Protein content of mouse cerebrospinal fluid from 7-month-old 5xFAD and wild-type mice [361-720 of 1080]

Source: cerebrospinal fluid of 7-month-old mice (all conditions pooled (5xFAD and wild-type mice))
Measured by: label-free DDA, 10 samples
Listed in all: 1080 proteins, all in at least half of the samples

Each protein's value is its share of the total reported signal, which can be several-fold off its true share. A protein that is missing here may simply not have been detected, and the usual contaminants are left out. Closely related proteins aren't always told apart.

361. Ig kappa chain V-II region 7S34.1 (Igkv2-137)	140 ppm
362. Dipeptidyl peptidase 2 (Dpp7)	140 ppm
363. Lysosome-associated membrane glycoprotein 2 (Lamp2)	140 ppm
364. EGF-containing fibulin-like extracellular matrix protein 2 (Efemp2)	140 ppm
365. Coagulation factor X (F10)	140 ppm
366. Phosphoglycerate kinase 1 (Pgk1)	140 ppm
367. Vitamin K-dependent protein S (Pros1)	140 ppm
368. Fatty acid-binding protein, heart (Fabp3)	140 ppm
369. Collagen alpha-1(III) chain (Col3a1)	140 ppm
370. Endothelin-3 (Edn3)	140 ppm
371. Complement component C8 alpha chain (C8a)	140 ppm
372. Immunoglobulin kappa chain variable 6-17 (Igkv6-17)	140 ppm
373. Procollagen-lysine,2-oxoglutarate 5-dioxygenase 1 (Plod1)	140 ppm
374. Decorin (Dcn)	130 ppm
375. Aldehyde dehydrogenase 1A1 (Aldh1a1)	130 ppm
376. Immunoglobulin heavy variable 6-3 (Ighv6-3)	130 ppm
377. Dermatopontin (Dpt)	130 ppm
378. Tumor necrosis factor receptor superfamily member 12A (Tnfrsf12a)	130 ppm
379. Fibromodulin (Fmod)	130 ppm
380. Alpha-amylase 1 (Amy1)	130 ppm
381. Major urinary protein 2 (Mup2)	130 ppm
382. DOMON domain-containing protein FRRS1L (Frrs1l)	130 ppm
383. N-acetylmuramoyl-L-alanine amidase (Pglyrp2)	130 ppm
384. Serine protease HTRA1 (Htra1)	130 ppm
385. Carbonic anhydrase 3 (Ca3)	130 ppm
386. Semaphorin-6D (Sema6d)	130 ppm
387. Reticulon-4 receptor (Rtn4r)	130 ppm
388. Transforming growth factor beta receptor type 3 (Tgfbr3)	130 ppm
389. Ciliary neurotrophic factor receptor subunit alpha (Cntfr)	130 ppm
390. Myeloid-derived growth factor (Mydgf)	130 ppm
391. Beta-enolase (Eno3)	130 ppm
392. Rab GDP dissociation inhibitor alpha (Gdi1)	130 ppm
393. Dynein light chain 2, cytoplasmic (Dynll2/Dynll1)	120 ppm
394. Repulsive guidance molecule A (Rgma)	120 ppm
395. Parkinson disease protein 7 homolog (Park7)	120 ppm
396. Nucleoside diphosphate kinase B (Nme2)	120 ppm
397. Prothymosin alpha (Ptma)	120 ppm
398. Peptidase inhibitor 16 (Pi16)	120 ppm
399. Protocadherin 1 (Pcdh1)	120 ppm
400. Insulin-like growth factor-binding protein 5 (Igfbp5)	120 ppm
401. Glutathione S-transferase P 1 (Gstp1/Gstp2)	120 ppm
402. Growth arrest-specific protein 6 (Gas6)	120 ppm
403. Tripeptidyl-peptidase 1 (Tpp1)	120 ppm
404. Plexin-B2 (Plxnb2)	120 ppm
405. Vesicle-fusing ATPase (Nsf)	120 ppm
406. Cerebellin-1 (Cbln1)	120 ppm
407. Protein CREG1 (Creg1)	120 ppm
408. Retinol-binding protein 1 (Rbp1)	120 ppm
409. Vascular cell adhesion protein 1 (Vcam1)	120 ppm
410. Trans-Golgi network integral membrane protein 1 (Tgoln1/Tgoln2)	120 ppm
411. Insulin-like growth factor-binding protein complex acid labile subunit (Igfals)	120 ppm
412. Epidermal growth factor receptor (Egfr)	120 ppm
413. Contactin-4 (Cntn4)	110 ppm
414. Endoplasmic reticulum chaperone BiP (Hspa5)	110 ppm
415. 14-3-3 protein theta (Ywhaq)	110 ppm
416. Neuroligin 4-like (Nlgn4l)	110 ppm
417. Multiple epidermal growth factor-like domains protein 9 (Megf9)	110 ppm
418. Receptor-type tyrosine-protein phosphatase-like N (Ptprn)	110 ppm
419. Complement C1s-1 subcomponent (C1s1)	110 ppm
420. Fructose-bisphosphate aldolase C (Aldoc)	110 ppm
421. H-2 class I histocompatibility antigen, Q10 alpha chain (H2-Q10)	110 ppm
422. Collectin-12 (Colec12)	110 ppm
423. Leucine-rich repeat and transmembrane domain-containing protein 2 (Lrtm2)	110 ppm
424. Coactosin-like protein (Cotl1)	110 ppm
425. Mth938 domain-containing protein (Aamdc)	110 ppm
426. Macrophage colony-stimulating factor 1 (Csf1)	110 ppm
427. Phosphoglucomutase-1 (Pgm1)	110 ppm
428. Adhesion G protein-coupled receptor B2 (Adgrb2)	110 ppm
429. Prolow-density lipoprotein receptor-related protein 1 (Lrp1)	110 ppm
430. A disintegrin and metalloproteinase with thrombospondin motifs 2 (Adamts2)	110 ppm
431. Serum amyloid P-component (Apcs)	110 ppm
432. Nidogen-2 (Nid2)	110 ppm
433. Cystatin E/M (Cst6)	110 ppm
434. Guanine deaminase (Gda)	110 ppm
435. Scrapie-responsive protein 1 (Scrg1)	110 ppm
436. Glial fibrillary acidic protein (Gfap)	110 ppm
437. Semaphorin-4B (Sema4b)	110 ppm
438. Disintegrin and metalloproteinase domain-containing protein 22 (Adam22)	100 ppm
439. SREBP regulating gene protein (Spring1)	100 ppm
440. Protein Z-dependent protease inhibitor (Serpina10)	100 ppm
441. CD166 antigen (Alcam)	100 ppm
442. IgLON family member 5 (Iglon5)	100 ppm
443. C-type mannose receptor 2 (Mrc2)	100 ppm
444. Cocaine- and amphetamine-regulated transcript protein (Cartpt)	100 ppm
445. Immunoglobulin J chain (Jchain)	100 ppm
446. Leucine-rich repeat and immunoglobulin-like domain-containing nogo receptor-interacting protein 1 (Lingo1)	100 ppm
447. Epididymis-specific alpha-mannosidase (Man2b2)	100 ppm
448. Ig lambda-1 chain C region (P01843)	100 ppm
449. OX-2 membrane glycoprotein (Cd200)	100 ppm
450. Cofilin-1 (Cfl1)	99 ppm
451. Thrombospondin-4 (Thbs4)	99 ppm
452. Nidogen-1 (Nid1)	99 ppm
453. Glutamate receptor 4 (Gria4)	99 ppm
454. Latent-transforming growth factor beta-binding protein 4 (Ltbp4)	98 ppm
455. ICOS ligand (Icoslg)	98 ppm
456. Proline-rich acidic protein 1 (Prap1)	97 ppm
457. Peroxiredoxin-1 (Prdx1)	97 ppm
458. CCN family member 2 (Ccn2)	96 ppm
459. Neural cell adhesion molecule L1 (L1cam)	96 ppm
460. Contactin-associated protein-like 4 (Cntnap4)	96 ppm
461. Heat shock cognate 71 kDa protein (Hspa8)	95 ppm
462. Four-jointed box protein 1 (Fjx1)	94 ppm
463. Protein NDRG4 (Ndrg4)	94 ppm
464. Protein delta homolog 1 (Dlk1)	93 ppm
465. Netrin-G1 (Ntng1)	93 ppm
466. Lysosomal Pro-X carboxypeptidase (Prcp)	93 ppm
467. Xyloside xylosyltransferase 1 (Xxylt1)	93 ppm
468. Myristoylated alanine-rich C-kinase substrate (Marcks)	93 ppm
469. V-set and transmembrane domain-containing protein 2B (Vstm2b)	92 ppm
470. Flavin reductase (NADPH) (Blvrb)	91 ppm
471. Alpha-1-acid glycoprotein 2 (Orm2)	91 ppm
472. Voltage-dependent calcium channel subunit alpha-2/delta-2 (Cacna2d2)	91 ppm
473. Apolipoprotein N (Apon)	90 ppm
474. Glucose-6-phosphate isomerase (Gpi)	90 ppm
475. Cyclic GMP-AMP phosphodiesterase SMPDL3A (Smpdl3a)	90 ppm
476. Ephrin-A1 (Efna1)	90 ppm
477. Retinal dehydrogenase 2 (Aldh1a2)	89 ppm
478. Macrophage migration inhibitory factor (Mif)	89 ppm
479. CD83 antigen (Cd83)	89 ppm
480. Follistatin-related protein 5 (Fstl5)	88 ppm
481. Immunoglobulin kappa variable 4-57 (Igkv4-57)	87 ppm
482. Receptor-type tyrosine-protein phosphatase S (Ptprs)	87 ppm
483. Complement factor H-related 2 (Cfhr2)	86 ppm
484. Metallothionein-3 (Mt3)	86 ppm
485. Gamma-interferon-inducible lysosomal thiol reductase (Ifi30)	85 ppm
486. Sushi domain containing 5 (Susd5)	85 ppm
487. Laminin subunit beta-2 (Lamb2)	85 ppm
488. Ficolin-1 (Fcn1)	85 ppm
489. CD5 antigen-like (Cd5l)	84 ppm
490. Mammalian ependymin-related protein 1 (Epdr1)	84 ppm
491. Hyaluronidase-1 (Hyal1)	84 ppm
492. Repulsive guidance molecule B (Rgmb)	84 ppm
493. Ferritin heavy chain (Fth1)	84 ppm
494. Sodium channel regulatory subunit beta-4 (Scn4b)	84 ppm
495. Adenosylhomocysteinase (Ahcy)	84 ppm
496. Lymphocyte activation gene 3 protein (Lag3)	83 ppm
497. Cadherin-4 (Cdh4)	83 ppm
498. Aldo-keto reductase family 1 member B1 (Akr1b1)	83 ppm
499. Cerebellin-4 (Cbln4)	83 ppm
500. Vasorin (Vasn)	82 ppm
501. Proenkephalin-B (Pdyn)	82 ppm
502. 14-3-3 protein beta/alpha (Ywhab)	82 ppm
503. VPS10 domain-containing receptor SorCS3 (Sorcs3)	81 ppm
504. Lysosomal alpha-glucosidase (Gaa)	81 ppm
505. Neuromodulin (Gap43)	80 ppm
506. Fibroleukin (Fgl2)	80 ppm
507. Laminin subunit gamma-1 (Lamc1)	79 ppm
508. Calumenin (Calu)	79 ppm
509. Cell adhesion molecule 2 (Cadm2)	78 ppm
510. Neutral alpha-glucosidase AB (Ganab)	78 ppm
511. Kallikrein-8 (Klk8)	77 ppm
512. Calmodulin regulator protein PCP4 (Pcp4)	77 ppm
513. Voltage-dependent calcium channel subunit alpha-2/delta-3 (Cacna2d3)	76 ppm
514. Cytochrome c, somatic (Cycs)	76 ppm
515. Peptidyl-prolyl cis-trans isomerase B (Ppib)	76 ppm
516. Immunoglobulin kappa variable 1-135 (Igkv1-135)	75 ppm
517. Small ubiquitin-related modifier 2 (Sumo2/Sumo3)	75 ppm
518. Alpha-1,6-mannosyl-glycoprotein 2-beta-N-acetylglucosaminyltransferase (Mgat2)	74 ppm
519. Glutathione S-transferase Mu 2 (Gstm2)	74 ppm
520. Mesencephalic astrocyte-derived neurotrophic factor (Manf)	73 ppm
521. Dihydropteridine reductase (Qdpr)	73 ppm
522. CD109 antigen (Cd109)	73 ppm
523. Palmitoyl-protein thioesterase 1 (Ppt1)	73 ppm
524. VPS10 domain-containing receptor SorCS1 (Sorcs1)	72 ppm
525. Gastrokine-3 (Gkn3)	72 ppm
526. Glycogen phosphorylase, muscle form (Pygm)	71 ppm
527. Reticulon-4 receptor-like 2 (Rtn4rl2)	71 ppm
528. WAP, Kazal, immunoglobulin, Kunitz and NTR domain-containing protein 2 (Wfikkn2)	71 ppm
529. Cathepsin O (Ctso)	71 ppm
530. AP-2 complex subunit beta (Ap2b1)	71 ppm
531. Lysosomal phospholipase A and acyltransferase (Pla2g15)	70 ppm
532. Apolipoprotein M (Apom)	70 ppm
533. Immunoglobulin kappa variable 5-39 (Igkv5-39)	70 ppm
534. Nuclear transport factor 2 (Nutf2)	70 ppm
535. Protocadherin gamma-C5 (Pcdhgc5)	70 ppm
536. Insulin-like growth factor 1 (Igf1)	69 ppm
537. Cerebellin-3 (Cbln3)	69 ppm
538. Immunoglobulin heavy variable 1-76 (Ighv1-76)	69 ppm
539. 2-iminobutanoate/2-iminopropanoate deaminase (Rida)	69 ppm
540. Ephrin-B2 (Efnb2)	68 ppm
541. Glutathione peroxidase 6 (Gpx6)	68 ppm
542. Olfactory marker protein (Omp)	68 ppm
543. Acylphosphatase-1 (Acyp1)	68 ppm
544. Complement C1r-A subcomponent (C1ra/C1rb)	67 ppm
545. Out at first protein homolog (Oaf)	67 ppm
546. SLIT and NTRK-like protein 4 (Slitrk4)	67 ppm
547. Profilin-2 (Pfn2)	67 ppm
548. Neuronal pentraxin-2 (Nptx2)	67 ppm
549. Reticulon-4 receptor-like 1 (Rtn4rl1)	67 ppm
550. Alpha-mannosidase 2x (Man2a2)	67 ppm
551. N-acetylglucosamine-6-sulfatase (Gns)	67 ppm
552. Expressed sequence AI182371 (AI182371)	66 ppm
553. VWFA and cache domain-containing protein 1 (Cachd1)	66 ppm
554. Ly6/PLAUR domain-containing protein 6B (Lypd6b)	65 ppm
555. BDNF/NT-3 growth factors receptor (Ntrk2)	65 ppm
556. Myelin-associated glycoprotein (Mag)	65 ppm
557. Aggrecan core protein (Acan)	65 ppm
558. Dihydropyrimidinase-related protein 2 (Dpysl2)	64 ppm
559. Protocadherin 9 (Pcdh9)	64 ppm
560. Calmodulin-3 (Calm3/Calm2/Calm1/…)	64 ppm
561. Proteoglycan 4 (Prg4)	64 ppm
562. Ig kappa chain V-V region HP 93G7 (P01645)	64 ppm
563. Acylphosphatase-2 (Acyp2)	64 ppm
564. NAD(P)H-hydrate epimerase (Naxe)	64 ppm
565. Prenylcysteine oxidase 1 (Pcyox1)	63 ppm
566. Potassium voltage-gated channel subfamily E regulatory beta subunit 5 (Kcne5)	63 ppm
567. CD81 antigen (Cd81)	63 ppm
568. Cadherin-5 (Cdh5)	62 ppm
569. Contactin-associated protein-like 2 (Cntnap2)	62 ppm
570. Copper transport protein ATOX1 (Atox1)	62 ppm
571. Fibroblast growth factor receptor 3 (Fgfr3)	62 ppm
572. Adhesion G protein-coupled receptor L1 (Adgrl1)	61 ppm
573. Sortilin (Sort1)	60 ppm
574. Osteomodulin (Omd)	60 ppm
575. Neuroligin-3 (Nlgn3)	60 ppm
576. Carbonic anhydrase 1 (Ca1)	60 ppm
577. Neurofilament medium polypeptide (Nefm)	59 ppm
578. Immunoglobulin heavy variable 5-16 (Ighv5-16)	59 ppm
579. Glutaminyl-peptide cyclotransferase (Qpct)	59 ppm
580. Bleomycin hydrolase (Blmh)	59 ppm
581. Matrix metalloproteinase-17 (Mmp17)	58 ppm
582. Selenoprotein M (Selenom)	58 ppm
583. Neuritin-like protein (Nrn1l)	58 ppm
584. Low-density lipoprotein receptor (Ldlr)	57 ppm
585. Lactadherin (Mfge8)	57 ppm
586. Armadillo-like helical domain-containing protein 4 (Armh4)	57 ppm
587. UV excision repair protein RAD23 homolog B (Rad23b)	57 ppm
588. Epsilon-sarcoglycan (Sgce)	57 ppm
589. Translationally-controlled tumor protein (Tpt1)	56 ppm
590. Actin, cytoplasmic 2 (Actg1)	56 ppm
591. Ig lambda-1 chain V region (Iglv1)	56 ppm
592. Coagulation factor XIII A chain (F13a1)	56 ppm
593. Receptor-type tyrosine-protein phosphatase gamma (Ptprg)	55 ppm
594. Peroxiredoxin-5, mitochondrial (Prdx5)	55 ppm
595. Superoxide dismutase [Mn], mitochondrial (Sod2)	55 ppm
596. Methanethiol oxidase (Selenbp1/Selenbp2)	55 ppm
597. Melanoma-derived growth regulatory protein (Mia)	55 ppm
598. Adenosine 5'-monophosphoramidase HINT1 (Hint1)	55 ppm
599. CD9 antigen (Cd9)	55 ppm
600. Astrocytic phosphoprotein PEA-15 (Pea15)	54 ppm
601. Putative phospholipase B-like 2 (Plbd2)	54 ppm
602. Aldo-keto reductase family 1 member A1 (Akr1a1)	54 ppm
603. Glutaredoxin-1 (Glrx)	54 ppm
604. Tubulin polymerization-promoting protein family member 3 (Tppp3)	53 ppm
605. Cadherin-15 (Cdh15)	52 ppm
606. Protein disulfide-isomerase A3 (Pdia3)	52 ppm
607. Dihydrolipoyl dehydrogenase, mitochondrial (Dld)	52 ppm
608. Leucine-rich repeat neuronal protein 1 (Lrrn1)	52 ppm
609. Immunoglobulin kappa chain variable 8-27 (Igkv8-27)	52 ppm
610. Ribonuclease pancreatic (Rnase1)	52 ppm
611. 14-3-3 protein eta (Ywhah)	51 ppm
612. Adipocyte enhancer-binding protein 1 (Aebp1)	51 ppm
613. Arylsulfatase G (Arsg)	51 ppm
614. Alpha-1,6-mannosylglycoprotein 6-beta-N-acetylglucosaminyltransferase A (Mgat5)	50 ppm
615. Platelet-derived growth factor subunit A (Pdgfa)	50 ppm
616. Peptidyl-prolyl cis-trans isomerase C (Ppic)	49 ppm
617. Cystatin-B (Cstb)	49 ppm
618. Sodium/potassium-transporting ATPase subunit gamma (Fxyd2)	49 ppm
619. Plexin domain-containing protein 1 (Plxdc1)	49 ppm
620. Heat shock protein HSP 90-beta (Hsp90ab1)	49 ppm
621. Contactin-6 (Cntn6)	49 ppm
622. Immunoglobulin superfamily member 1 (Igsf1)	49 ppm
623. Hydroxyacylglutathione hydrolase, mitochondrial (Hagh)	49 ppm
624. Tissue alpha-L-fucosidase (Fuca1)	49 ppm
625. SLIT and NTRK-like protein 3 (Slitrk3)	49 ppm
626. Uteroglobin (Scgb1a1)	49 ppm
627. Proline-rich transmembrane protein 2 (Prrt2)	48 ppm
628. Dyslexia-associated protein KIAA0319-like protein (Kiaa0319l)	48 ppm
629. C4b-binding protein (C4bpa)	48 ppm
630. Rab GDP dissociation inhibitor beta (Gdi2)	48 ppm
631. Alpha-2,8-sialyltransferase 8E (St8sia5)	48 ppm
632. Nectin-1 (Nectin1)	48 ppm
633. Immunoglobulin kappa chain variable 9-124 (Igkv9-124)	48 ppm
634. Hepcidin (Hamp)	47 ppm
635. Transaldolase (Taldo1)	47 ppm
636. Ly6/PLAUR domain-containing protein 1 (Lypd1)	47 ppm
637. Coagulation factor XIII B chain (F13b)	47 ppm
638. Immunoglobulin kappa variable 5-48 (Igkv5-48)	47 ppm
639. Multimerin-2 (Mmrn2)	47 ppm
640. Endosialin (Cd248)	47 ppm
641. Carboxymethylenebutenolidase homolog (Cmbl)	46 ppm
642. Transferrin receptor protein 1 (Tfrc)	46 ppm
643. Glia maturation factor beta (Gmfb)	46 ppm
644. Neurotrophic factor BDNF precursor form (Bdnf)	46 ppm
645. Proto-oncogene tyrosine-protein kinase receptor Ret (Ret)	45 ppm
646. Semaphorin-6A (Sema6a)	45 ppm
647. Ecto-ADP-ribosyltransferase 3 (Art3)	45 ppm
648. Dipeptidyl peptidase 1 (Ctsc)	45 ppm
649. Transforming growth factor beta-2 proprotein (Tgfb2)	45 ppm
650. Lactoylglutathione lyase (Glo1)	45 ppm
651. Cadherin-11 (Cdh11)	45 ppm
652. Fibulin-2 (Fbln2)	45 ppm
653. Glutathione reductase, mitochondrial (Gsr)	45 ppm
654. Immunoglobulin heavy variable 7-1 (Ighv7-1)	45 ppm
655. Isocitrate dehydrogenase [NADP] cytoplasmic (Idh1)	45 ppm
656. Neurexophilin (Nxph4)	44 ppm
657. Adenylate kinase isoenzyme 1 (Ak1)	44 ppm
658. Laminin subunit alpha-2 (Lama2)	44 ppm
659. Glucosidase 2 subunit beta (Prkcsh)	44 ppm
660. Complement factor H-related 1 (Cfhr1)	44 ppm
661. Cadherin-8 (Cdh8)	44 ppm
662. Immunoglobulin superfamily member 8 (Igsf8)	44 ppm
663. SLIT and NTRK-like protein 5 (Slitrk5)	44 ppm
664. 14 kDa phosphohistidine phosphatase (Phpt1)	44 ppm
665. Protein disulfide-isomerase (P4hb)	43 ppm
666. Protein NDRG2 (Ndrg2)	43 ppm
667. Protocadherin gamma-C3 (Pcdhgc3)	43 ppm
668. Glia-derived nexin (Serpine2)	43 ppm
669. Triggering receptor expressed on myeloid cells 2 (Trem2)	43 ppm
670. Carboxypeptidase D (Cpd)	43 ppm
671. Destrin (Dstn)	43 ppm
672. Renin receptor (Atp6ap2)	42 ppm
673. Transgelin-2 (Tagln2)	42 ppm
674. Biglycan (Bgn)	42 ppm
675. Protocadherin 17 (Pcdh17)	42 ppm
676. Ig kappa chain V-III region PC 3741/TEPC 111 (P01660)	42 ppm
677. Retinoic acid receptor responder protein 2 (Rarres2)	41 ppm
678. Chymotrypsin-like elastase family member 1 (Cela1)	41 ppm
679. Transmembrane protein 132B (Tmem132b)	41 ppm
680. Syndecan-4 (Sdc4)	41 ppm
681. Polypeptide N-acetylgalactosaminyltransferase 1 (Galnt1)	41 ppm
682. Activin receptor type-1B (Acvr1b)	41 ppm
683. Vasopressin-neurophysin 2-copeptin (Avp)	41 ppm
684. GTP-binding nuclear protein Ran (Ran/Rasl2-9)	41 ppm
685. Fascin (Fscn1)	41 ppm
686. Protein O-linked-mannose beta-1,2-N-acetylglucosaminyltransferase 1 (Pomgnt1)	40 ppm
687. Complement component C6 (C6)	40 ppm
688. C-reactive protein (Crp)	40 ppm
689. Lymphatic vessel endothelial hyaluronic acid receptor 1 (Lyve1)	40 ppm
690. Inositol monophosphatase 1 (Impa1)	40 ppm
691. WD repeat-containing protein 1 (Wdr1)	40 ppm
692. Hyaluronan and proteoglycan link protein 4 (Hapln4)	39 ppm
693. Lysosomal acid phosphatase (Acp2)	39 ppm
694. Malate dehydrogenase, mitochondrial (Mdh2)	39 ppm
695. Serpin B6 (Serpinb6)	39 ppm
696. Leucine rich repeat containing 37 (Lrrc37)	39 ppm
697. Tyrosine-protein kinase receptor TYRO3 (Tyro3)	39 ppm
698. Coiled-coil glutamate-rich protein 2 (Ccer2)	39 ppm
699. DNA damage-binding protein 1 (Ddb1)	39 ppm
700. Pyridoxal kinase (Pdxk)	39 ppm
701. Disintegrin and metalloproteinase domain-containing protein 23 (Adam23)	39 ppm
702. Microfibrillar-associated protein 5 (Mfap5)	39 ppm
703. Neurofilament heavy polypeptide (Nefh)	39 ppm
704. Receptor-type tyrosine-protein phosphatase delta (Ptprd)	38 ppm
705. Factor VII-activating protease (Habp2)	38 ppm
706. Cell surface glycoprotein MUC18 (Mcam)	38 ppm
707. Immunoglobulin kappa chain variable 9-120 (Igkv9-120)	38 ppm
708. EF-hand calcium-binding domain-containing protein 14 (Efcab14)	38 ppm
709. Collagen alpha-1(XV) chain (Col15a1)	37 ppm
710. Chloride intracellular channel protein 4 (Clic4)	37 ppm
711. Sodium- and chloride-dependent GABA transporter 1 (Slc6a1)	37 ppm
712. Protocadherin-8 (Pcdh8)	37 ppm
713. Tissue factor pathway inhibitor (Tfpi)	37 ppm
714. Four and a half LIM domains protein 1 (Fhl1)	37 ppm
715. Dentin sialophosphoprotein (Dspp)	37 ppm
716. Endoplasmin (Hsp90b1)	37 ppm
717. Protein ABHD14A (Abhd14a)	36 ppm
718. Protocadherin 7 (Pcdh7)	36 ppm
719. Alpha-1-antitrypsin 1-5 (Serpina1e)	36 ppm
720. Immunoglobulin kappa variable 16-104 (Igkv16-104)	36 ppm